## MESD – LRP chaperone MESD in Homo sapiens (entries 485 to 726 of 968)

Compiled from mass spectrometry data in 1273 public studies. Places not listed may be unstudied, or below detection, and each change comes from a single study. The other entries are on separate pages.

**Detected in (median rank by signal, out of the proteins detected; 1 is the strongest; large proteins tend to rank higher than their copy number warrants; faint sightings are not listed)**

tear fluid [rank 1200 of 2800 (4 studies, 1100 to 1900)]
MKL-1 cells (Homo sapiens with Merkel cell polyomavirus) [rank 1400 of 3900 (1 study)]
SK-BR-3 cells [rank 1700 of 5700 (2 studies, 950 to 2500)]
colon [rank 1500 of 4400 (5 studies, 1400 to 2400)]
UT-7 cells [rank 1800 of 5900 (1 study)]
HK-2 cells (Homo sapiens with Severe acute respiratory syndrome coronavirus 2) [rank 1500 of 4300 (1 study)]
A549 cells (Homo sapiens with Simian adenovirus Y25 with Severe acute respiratory syndrome coronavirus 2) [rank 1800 of 6400 (1 study)]
cardiac organoids [rank 1700 of 5200 (2 studies, 1600 to 1800)]
SK-N-SH cells (Homo sapiens with West Nile virus) [rank 1300 of 3200 (1 study)]
LOUCY cells [rank 1400 of 3600 (1 study)]
sonicate fluid [rank 1200 of 2700 (1 study)]
IMR-32 cells [rank 1300 of 3200 (1 study)]
pancreatic tumor [rank 1600 of 5100 (4 studies, 730 to 2100)]
Ewing sarcoma cells [rank 2000 of 7300 (1 study)]
testis [rank 1400 of 3900 (2 studies, 910 to 2000)]
JJN-3 cells [rank 2100 of 8400 (1 study)]
cortical organoids [rank 1600 of 4900 (4 studies, 1400 to 2300)]
stem cell-derived cardiomyocyte aggregates [rank 1500 of 4000 (1 study)]
trophoblast stem cells [rank 1700 of 5200 (2 studies, 1600 to 1700)]
frontal cortex [rank 1700 of 5500 (2 studies, 1500 to 1900)]
MKN cells [rank 1100 of 2200 (1 study)]
1BR3-hTERT cells [rank 2000 of 7400 (1 study)]
BEAS-2B cells [rank 1700 of 5100 (2 studies, 1300 to 2000)]
KBM-7 cells [rank 2000 of 7500 (1 study)]
NALM-6 cells [rank 2100 of 8100 (1 study)]
OE33 cells [rank 1600 of 4600 (2 studies, 1100 to 2000)]
LM3 cells [rank 1700 of 5300 (1 study)]
internal thoracic artery endothelial cells [rank 1300 of 3000 (1 study)]
HK-2 cells [rank 1600 of 4600 (2 studies, 610 to 2600)]
MCF7-TR cells [rank 840 of 1300 (1 study)]
prefrontal cortex [rank 2200 of 8500 (1 study)]
CCRF-CEM cells [rank 1400 of 3600 (1 study)]
HPAF-II cells [rank 1200 of 2700 (3 studies, 440 to 1200)]
fibroblasts (Homo sapiens with Murine respirovirus) [rank 2000 of 7300 (1 study)]
visceral adipose tissue [rank 1100 of 2000 (2 studies, 930 to 1200)]
iPSC-derived midbrain progenitor cells [rank 1900 of 6700 (1 study)]
NCI-H660 cells [rank 2300 of 9500 (1 study)]
heart left ventricle [rank 2000 of 6800 (2 studies, 1800 to 2200)]
prostate tumor xenograft [rank 930 of 1500 (1 study)]
urothelial cells (Homo sapiens with BK polyomavirus) [rank 2100 of 7500 (1 study)]
MOLT-4 cells [rank 1800 of 5600 (2 studies, 1700 to 1900)]
A431/CCKBR cells [rank 1400 of 3500 (1 study)]
left atrial appendage [rank 1100 of 2200 (1 study)]
nasal mucosa [rank 1500 of 4000 (1 study)]
HEK293T cells (Homo sapiens with Severe acute respiratory syndrome coronavirus 2) [rank 1800 of 5200 (1 study)]
monocytes [rank 1300 of 2900 (4 studies, 1200 to 2200)]
urothelial cells [rank 2100 of 7500 (1 study)]
liver endothelial cells [rank 2200 of 8400 (1 study)]
embryoid bodies [rank 2100 of 7200 (1 study)]
imBMEP-A cells [rank 1400 of 3500 (1 study)]
tumor pericytes [rank 1800 of 5600 (1 study)]
BxPC-3 cells [rank 1400 of 3300 (3 studies, 1300 to 1400)]
blood outgrowth endothelial cells [rank 2200 of 8300 (1 study)]
kidney tubulointerstitium [rank 2000 of 6800 (1 study)]
induced neurons [rank 1900 of 5900 (5 studies, 1400 to 2300)]
QBI-293 cells [rank 2000 of 7000 (1 study)]
ALL-SIL cells [rank 1400 of 3300 (1 study)]
COR-L24 cells [rank 2300 of 8500 (1 study)]
cardiac fibroblasts [rank 1400 of 3200 (2 studies, 1300 to 1500)]
perirhinal cortex [rank 1700 of 4900 (1 study)]
MIA PaCa-2 cells [rank 1900 of 6100 (9 studies, middle half 1600 to 3000)]
midbrain organoids [rank 1600 of 4400 (2 studies, 1200 to 2000)]
cortical plate [rank 1300 of 2600 (1 study)]
jejunal mucosa [rank 2000 of 6400 (1 study)]
NCI-H1650 cells [rank 1400 of 3300 (1 study)]
cortical neurons [rank 1200 of 2200 (1 study)]
synovial membrane [rank 2100 of 7000 (1 study)]
PL-21 cells [rank 1900 of 5700 (1 study)]
HepaRG cells [rank 1200 of 2200 (2 studies, 1100 to 1300)]
umbilical cord blood [rank 1200 of 2200 (1 study)]
A673 cells [rank 1900 of 5900 (2 studies, 1800 to 2000)]
SK-N-BE(2) cells (Homo sapiens with Human alphaherpesvirus 3) [rank 1900 of 5600 (1 study)]
low-density neutrophils [rank 1400 of 3200 (1 study)]
myoblasts [rank 1400 of 3400 (1 study)]
JeKo-1 cells [rank 1900 of 5500 (1 study)]
SNU-423 cells [rank 2000 of 6600 (1 study)]
H4 neuroglioma cells [rank 1500 of 3500 (1 study)]
ECRF24 cells [rank 1400 of 3300 (1 study)]
DLD-1 cells [rank 1700 of 4600 (7 studies, 1300 to 2700)]
HSB-2 cells [rank 1400 of 3300 (1 study)]
A1847 cells [rank 1700 of 4400 (1 study)]
differentiated neurons [rank 1400 of 3200 (1 study)]
SK-OV-3 cells [rank 1600 of 3900 (5 studies, 880 to 1700)]
HCT-15 cells [rank 1900 of 5900 (2 studies, 1900 to 2000)]
medulloblastoma [rank 2200 of 7700 (2 studies, 2100 to 2300)]
TIG-3 cells [rank 2100 of 6700 (1 study)]
mesenchymal stem cells [rank 1800 of 4800 (4 studies, 1100 to 2100)]
skeletal muscle myotubes [rank 1500 of 3600 (1 study)]
foreskin fibroblasts [rank 1400 of 3000 (3 studies, 710 to 1700)]
cardiac endothelial cells [rank 2300 of 8400 (1 study)]
RKO cells [rank 1900 of 5600 (8 studies, middle half 1500 to 2200)]
amniotic fluid cells [rank 1300 of 2700 (1 study)]
esophagus [rank 2000 of 5800 (3 studies, 1400 to 2600)]
adrenal medulla [rank 1300 of 2400 (1 study)]
NCH82 cells [rank 1300 of 2600 (1 study)]
colorectal tumor [rank 1600 of 4000 (5 studies, 920 to 2700)]
skin [rank 1600 of 4100 (6 studies, 1400 to 2600)]
iPSC-derived cardiomyocyte differentiation culture [rank 1700 of 4400 (1 study)]
BT-474 cells [rank 2000 of 5800 (4 studies, 1500 to 2000)]
PL45 cells [rank 1300 of 2500 (1 study)]
WM-266-4 cells [rank 1300 of 2500 (1 study)]
naive T cells [rank 1900 of 5400 (1 study)]
medulloblastoma tumor [rank 2400 of 8300 (1 study)]
MAST109 cells [rank 2400 of 8700 (1 study)]
intestinal epithelial cell monolayers [rank 1900 of 5500 (1 study)]
interventricular septum [rank 1900 of 5400 (1 study)]
sperm [rank 1900 of 5000 (4 studies, 1100 to 2100)]
myoblasts (Homo sapiens with Zika virus) [rank 1500 of 3300 (1 study)]
PLB-985 cells [rank 2000 of 5900 (1 study)]
cancer-associated fibroblasts [rank 2200 of 6700 (2 studies, 1500 to 2800)]
bone marrow stromal cells [rank 1400 of 2800 (2 studies, 730 to 2100)]
CA1 region of hippocampus [rank 1900 of 5300 (1 study)]
OE19 cells [rank 1500 of 3200 (1 study)]
H1975 cells [rank 1500 of 3000 (1 study)]
Huh1 cells [rank 2000 of 5900 (2 studies, 1800 to 2200)]
CD8+ T cells [rank 1300 of 2400 (2 studies)]
pancreatic duct-like organoids [rank 1700 of 4200 (1 study)]
monocyte-derived dendritic cells [rank 1200 of 2100 (1 study)]
HFE cells [rank 1100 of 1700 (1 study)]
diffuse intrinsic pontine glioma cells [rank 1400 of 2600 (1 study)]
brain endothelial cells [rank 2500 of 8500 (1 study)]
occipital cortex [rank 1700 of 3800 (1 study)]
WaGa cells (Homo sapiens with Merkel cell polyomavirus) [rank 1700 of 4000 (1 study)]
OCI-Ly1 cells [rank 2400 of 7900 (1 study)]
monocytes (Homo sapiens with Zika virus) [rank 1400 of 2800 (1 study)]
peripheral blood leukocytes [rank 1700 of 4100 (1 study)]
colorectal adenoma [rank 1900 of 5200 (2 studies, 1300 to 2600)]
MOLT-16 cells [rank 1600 of 3400 (1 study)]
brainstem [rank 1700 of 4000 (1 study)]
Huh7 cells (Homo sapiens with Zika virus) [rank 1200 of 1800 (1 study)]
B-ALL cells [rank 1200 of 1800 (1 study)]
SK-MEL-239 cells [rank 1900 of 4700 (1 study)]
entorhinal cortex [rank 1900 of 4800 (1 study)]
HEL92.1.7 cells [rank 2100 of 5800 (1 study)]
pancreatic tumor epithelium [rank 1500 of 3200 (1 study)]
paraganglioma [rank 1600 of 3500 (1 study)]
Caki-1 cells [rank 1600 of 3400 (1 study)]
urothelial tumor cells [rank 1700 of 3700 (1 study)]
epidermal keratinocytes [rank 1600 of 3400 (2 studies, 580 to 2600)]
OCI-AML2 cells [rank 2000 of 5200 (2 studies, 1800 to 2200)]
bone marrow stromal stem cells [rank 1700 of 3700 (1 study)]
lung endothelial cells [rank 2600 of 8500 (1 study)]
skeletal muscle [rank 1900 of 4700 (3 studies, 1400 to 3500)]
kidney cortex [rank 1900 of 4600 (2 studies, 1700 to 2100)]
colon mucosa [rank 1700 of 3700 (4 studies, 1300 to 2400)]
HPAC cells [rank 1400 of 2400 (3 studies, 1300 to 2400)]
heart [rank 1800 of 4200 (3 studies, 1200 to 2800)]
pancreatic stellate cells [rank 1400 of 2600 (2 studies, 480 to 2400)]
HPDE cells [rank 1400 of 2500 (1 study)]
placental villi (Homo sapiens with Zika virus) [rank 1600 of 3200 (1 study)]
WI-38 cells [rank 1400 of 2500 (1 study)]
stratum corneum [rank 1700 of 3500 (1 study)]
urothelial tumoroids [rank 1700 of 3800 (1 study)]
HUVEC-CS cells [rank 2200 of 5900 (1 study)]
neutrophils [rank 1600 of 3100 (4 studies, 870 to 1800)]
high-grade glioma [rank 1900 of 4600 (1 study)]
tumor [rank 2200 of 6200 (1 study)]
H292 cells [rank 1200 of 1700 (1 study)]
SW1463 cells [rank 2600 of 8600 (1 study)]
MDA-MB-468 cells [rank 2100 of 5600 (5 studies, 1500 to 3100)]
RPTEC/TERT1 cells [rank 1600 of 3300 (2 studies, 1500 to 1800)]
DAOY cells [rank 2200 of 5900 (2 studies, 1600 to 2800)]
KM12L4a cells [rank 2100 of 5600 (1 study)]
SKM-1 cells [rank 2200 of 6000 (1 study)]
mesangial cells [rank 2400 of 6800 (1 study)]
hepatocyte-like cells [rank 1600 of 3300 (1 study)]
iris [rank 1500 of 2800 (1 study)]
glioblastoma tumor [rank 1600 of 3100 (1 study)]
ACH-3P cells [rank 1500 of 2600 (1 study)]
NCI-H838 cells [rank 1600 of 3100 (1 study)]
left ventricle myocardium [rank 1500 of 2700 (2 studies, 1300 to 1700)]
urinary bladder [rank 1900 of 4600 (1 study)]
RS4;11 cells [rank 2200 of 5800 (1 study)]
Caki-2 cells [rank 1700 of 3300 (1 study)]
endometrium [rank 1800 of 4000 (1 study)]
ACHN cells [rank 1700 of 3400 (1 study)]
left ventricle [rank 2200 of 5600 (4 studies, 1200 to 2700)]
muscle-tendon tissue [rank 1600 of 3000 (1 study)]
pancreatic islets [rank 2000 of 4700 (3 studies, 860 to 2500)]
KCNR cells [rank 2700 of 8700 (1 study)]
VM-Cub-1 cells [rank 1400 of 2400 (1 study)]
frontal lobe [rank 1600 of 3000 (1 study)]
P12-ICHIKAWA cells [rank 1700 of 3300 (1 study)]
thymus [rank 1600 of 3100 (1 study)]
OVCAR-8 cells [rank 2300 of 6300 (2 studies, 2300 to 2400)]
adrenal gland [rank 2500 of 6900 (2 studies, 2100 to 2800)]
AsPC-1 cells [rank 1900 of 4000 (3 studies, 1200 to 2300)]
kidney endothelial cells [rank 2700 of 8500 (1 study)]
brain [rank 2100 of 5100 (3 studies, 2000 to 2700)]
H9 embryonic stem cells [rank 2000 of 4600 (1 study)]
endothelial cells [rank 1900 of 4300 (1 study)]
Hs 766T cells [rank 1500 of 2700 (1 study)]
iPS cells [rank 1700 of 3400 (5 studies, 1000 to 2100)]
LNCaP AI cells [rank 2400 of 6700 (1 study)]
naive pluripotent stem cells [rank 1900 of 4300 (1 study)]
placental villi [rank 1700 of 3200 (1 study)]
CD34+ hematopoietic stem/progenitor cells [rank 2500 of 7000 (1 study)]
MV4-11 cells [rank 2400 of 6700 (5 studies, 930 to 3000)]
myospheres [rank 1500 of 2500 (1 study)]
bone marrow mesenchymal progenitor cells [rank 1800 of 3500 (1 study)]
EOL-1 cells [rank 2300 of 5900 (1 study)]
ovarian carcinoma [rank 2000 of 4400 (1 study)]
patient-derived tumoroids [rank 2500 of 6600 (1 study)]
RT-112 cells [rank 1500 of 2600 (1 study)]
hepatocyte spheroids [rank 1700 of 3200 (3 studies, 960 to 1800)]
NCI-H292 cells [rank 1400 of 2000 (1 study)]
myocardium [rank 2400 of 6000 (1 study)]
circulating osteoprogenitor cells [rank 1600 of 2900 (1 study)]
2102Ep cells [rank 1700 of 3200 (1 study)]
pelvis bone marrow [rank 2300 of 5500 (1 study)]
HPB-ALL cells [rank 1800 of 3200 (1 study)]
HaCaT cells (Homo sapiens with Human alphaherpesvirus 1) [rank 2400 of 5800 (1 study)]
brainstem organoids [rank 1700 of 3000 (1 study)]
glioblastoma stem cells [rank 1800 of 3400 (1 study)]
breast tumor [rank 2000 of 3900 (4 studies, 1600 to 2100)]
SUP-T1 cells [rank 1700 of 3100 (1 study)]
mitral valve [rank 1700 of 3000 (1 study)]
cerebral cortex [rank 2300 of 5500 (4 studies, 980 to 2800)]
uterine fluid [rank 1600 of 2400 (1 study)]
MO3.13 cells [rank 1500 of 2200 (2 studies, 890 to 2100)]
right ventricle myocardium [rank 1600 of 2600 (1 study)]
cancer cell lines [rank 2700 of 6900 (2 studies, 1900 to 3400)]
epithelial cells [rank 1700 of 2900 (1 study)]
UM-UC-3 cells [rank 2100 of 4100 (2 studies, 1800 to 2400)]
SCC13 cells [rank 2100 of 4400 (1 study)]
NUGC cells [rank 1500 of 2200 (1 study)]
OCI-AML5 cells [rank 2500 of 5900 (1 study)]
carotid atherosclerotic plaque [rank 1800 of 3000 (2 studies, 1100 to 2500)]
OCI-AML3 cells [rank 2200 of 4300 (3 studies, 2200 to 2600)]
KARPAS-45 cells [rank 1900 of 3400 (1 study)]
alveolar type 2 epithelial cells [rank 1700 of 2600 (1 study)]
CHME3 cells [rank 2100 of 3800 (1 study)]
blood neutrophils [rank 2000 of 3500 (6 studies, 910 to 2100)]
RH36 cells [rank 2200 of 4300 (1 study)]
WPMY-1 cells [rank 1900 of 3100 (1 study)]
cerebellum [rank 2100 of 3700 (3 studies, 880 to 2500)]
meninges [rank 1700 of 2400 (1 study)]
H4 cells [rank 2400 of 5100 (1 study)]
renal proximal tubular epithelial cells [rank 3000 of 7500 (1 study)]
exocrine pancreas parenchyma [rank 1700 of 2500 (1 study)]
Ewing sarcoma xenograft tumors (Homo sapiens with Mus musculus) [rank 2600 of 5600 (1 study)]
right atrium [rank 2500 of 5200 (2 studies, 2500 to 2600)]